# UFD1L Ubiquitin fusion-degradation 1-like protein in Gallus gallus

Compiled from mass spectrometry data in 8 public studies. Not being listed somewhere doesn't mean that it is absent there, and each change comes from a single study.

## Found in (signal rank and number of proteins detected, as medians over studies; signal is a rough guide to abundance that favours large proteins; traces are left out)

- brain: #1500 of 6300 (1 study)
- chondrogenic micromass culture: #1600 of 5900 (1 study)
- liver: #1600 of 5300 (1 study)
- bursa of Fabricius (Gallus gallus with Reticuloendotheliosis virus): #1800 of 5600 (1 study)
- DT40 cells: #2100 of 5100 (2 studies, 1900 to 2400)
- midbrain: #2300 of 5800 (1 study)

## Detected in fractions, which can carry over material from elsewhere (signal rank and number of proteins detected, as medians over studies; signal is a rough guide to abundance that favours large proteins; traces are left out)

- DT40 cells, chromatin: #1300 of 5700 (1 study)

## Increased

- chondrogenic micromass cultures from chicken embryonic limb bud chondroprogenitor cells; day 15 vs day 1 of chondrogenic culture: 2× (n=3)
- chondrogenic micromass cultures from chicken embryonic limb bud chondroprogenitor cells; day 6 vs day 1 of chondrogenic culture: 1.9× (n=3)

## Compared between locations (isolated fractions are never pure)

- Gallus gallus embryo cells; migrasomes (trypsin) vs cell body: 1.4× lower (n=2)